**MME, Neprilysin, Macaca mulatta [A0A1D5QKC2]**

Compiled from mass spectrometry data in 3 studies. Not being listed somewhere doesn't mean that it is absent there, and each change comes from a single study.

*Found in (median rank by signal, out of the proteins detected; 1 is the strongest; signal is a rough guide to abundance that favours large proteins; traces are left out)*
* kidney — no. 220 of 5900 (1 study)
* seminal plasma — no. 120 of 1600 (1 study)
* duodenum — no. 3100 of 5900 (1 study)
* lung — no. 4000 of 6200 (1 study)

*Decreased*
* gestation day 110 vs day 85 — albumin-depleted amniotic fluid from pregnant rhesus macaques — 2.2× (n=7)
* gestation day 135 vs day 85 — albumin-depleted amniotic fluid from pregnant rhesus macaques — 2.2× (n=7)